## POLR2C – RNA polymerase II subunit C, Equus caballus [A0A9L0SD09]

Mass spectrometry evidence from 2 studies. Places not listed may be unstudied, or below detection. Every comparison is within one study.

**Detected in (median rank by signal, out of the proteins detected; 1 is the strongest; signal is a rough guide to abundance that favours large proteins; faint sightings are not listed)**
* superficial digital flexor tendon [no. 2600 of 4600 (1 study)]
* common digital extensor tendon [no. 2400 of 3800 (1 study)]
* deep digital flexor tendon [no. 2500 of 3900 (1 study)]
* right atrium [no. 3300 of 4800 (1 study)]